Title: Annexin (ANXA3), Canis lupus

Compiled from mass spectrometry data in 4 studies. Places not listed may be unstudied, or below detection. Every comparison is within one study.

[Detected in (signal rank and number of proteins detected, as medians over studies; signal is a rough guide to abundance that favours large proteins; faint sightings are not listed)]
* mammary tumor | no. 210 of 2000 (1 study)
* SI-6 cells (Canis lupus familiaris with Influenza A virus) | no. 540 of 1300 (1 study)
* MDCK cells (Canis lupus familiaris with Influenza A virus) | no. 600 of 1300 (1 study)
* endothelial colony-forming cells | no. 1600 of 7200 (1 study)

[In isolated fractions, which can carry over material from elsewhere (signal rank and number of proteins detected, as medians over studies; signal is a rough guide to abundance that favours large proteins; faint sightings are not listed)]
* cecum, mucus | no. 360 of 2700 (1 study)
* distal colon, mucus | no. 430 of 3600 (1 study)
* proximal colon, mucus | no. 520 of 3200 (1 study)
* duodenum, mucus | no. 540 of 3300 (1 study)
* ileum, mucus | no. 550 of 3100 (1 study)
* jejunum, mucus | no. 610 of 3500 (1 study)